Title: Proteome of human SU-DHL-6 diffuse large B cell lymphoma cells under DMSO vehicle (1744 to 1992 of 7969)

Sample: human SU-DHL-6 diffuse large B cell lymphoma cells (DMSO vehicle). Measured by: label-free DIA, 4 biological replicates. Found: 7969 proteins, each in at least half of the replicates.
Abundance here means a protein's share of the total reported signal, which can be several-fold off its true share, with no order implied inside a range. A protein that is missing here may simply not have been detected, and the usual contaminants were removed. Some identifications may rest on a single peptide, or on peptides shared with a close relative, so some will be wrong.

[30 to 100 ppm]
AASDHPPT; ABI1; AGO3/AGO1/AGO4; AKR7A2/AKR7L; AMPD2; AP1G2; AP1M1; APOBEC3F/APOBEC3C/APOBEC3D; APRT; ARFGAP1; ARHGEF7; ARL3; ARL8B; ASCC3; ATG3; ATP5MJ.
ATP6AP1; ATP6V0D1; ATP6V1C1; ATRX; BCAT2; BLVRA; BRD4/BRD3; BTF3L4; C11orf98; CCDC137; CCDC22; CCDC6; CCDC86; CCZ1B/CCZ1; CD38; CDC73.
CDCA5; CENPF; CERS2; CFAP20; CHMP4A; CHTF18/TBCE; CIAO1; CISD1; CLASP1/CLASP2; COPS5; CPNE1; CPSF1; CPSF3; CSRP1; CSTF2; CUL4B.
CWC22; CYB5R1; DBI; DBT; DCAF13; DCUN1D1; DDAH2; DDX20; DDX56; DHX8/DHX15/DHX16; DNAJC11; DNM1L; DNPH1; DPM1; DPP9; DTX3L.
DYNLT1; EBNA1BP2; EEA1; EHD1/EHD3/EHD2; EIF1AX; EP400; ERAP1; ERLIN1/ERLIN2; EVI2B; FAM120A; FAM3C; FKBP15; FLAD1; FLOT1; FMNL1; FTSJ3.
GATAD2B; GATD3; GEMIN5; GGA2; GOT1; GPKOW; GPX7; GSPT2; GSTM2/GSTM1; HACD3; HIP1R; HPS4; HTATSF1; IGBP1; ILK; IRAG2.
IVD; KDM3B; KLHDC4; KNL1; KPNA1; LACTB2; LANCL1; LIG1; LIMA1/LIMD2; LSM12; LSM14B; LYPLA2; MAIP1; MAP3K2; MCMBP; METAP2.
MPI; MPST; MRPL15; MRPL39; MRPS18B; MRPS25; MRPS31; MYH14; NACC1; NAGK; NAMPT; NDUFA12; NDUFB4; NDUFB7; NHERF1; NIPSNAP3A.
NOC4L; NOP14; NRBP1; NSMCE1; NUDCD1; NUP210; NUP37; NUSAP1; OAT; OGA; OGDH/OGDHL; OGT; OSBP; PAF1; PAPSS1; PARP14.
PASK; PDCD4; PDCL3; PDE12; PDXP; PELP1; PGP; PHF6; PNPO; POLR1A; POLR1C; POLR2A; POLR2C; PPME1; PPP1R14B; PPP1R7.
PPP3CA; PPP6R1; PPT1; PSAP; PSMF1; PTBP3; PTDSS1; PTK2B; PURA; QDPR; RAB2B; RAB3GAP1; RAD21; RALGAPA2/RPL26/RPL26L1; RBM12; RBM27.
RDH11; RHOG; RING1; RO60; RTCA; SACS; SAFB2; SDE2; SDHB; SEC23A; SEC24C; SEC63; SKIC3; SLC25A4; SLC35F6; SLC7A1.
SLTM; SMARCB1; SNUPN; SORL1; SP3; STAP1; STAT3; STX4; STX7; SUPT6H; SYMPK; TAOK3; TAP2; TBL1XR1/TBL1X/TBL1Y; TERF2; THOC2.
THOC7; TLN2; TMCO1; TMED5; TMEM245; TMX2; TPM1; TRAM1; TRIM72; TRMT6; TRRAP; TSNAX; TTC9C; TUBA1A/TUBA3E; TUBGCP2; TYK2.
UAP1; UBE3A; UBQLN2/UBQLN1; UBR7; UCK2/UCK1; UGDH; UGGT1; UQCRQ; USP24; USP39; UTP6; VAV1; VPS13A; VPS25; VPS26A; VPS4A.
WDR43; WDR77; WRNIP1; YARS2; ZC3H14; ZC3HAV1L; ZFR; ZMPSTE24; ZZEF1.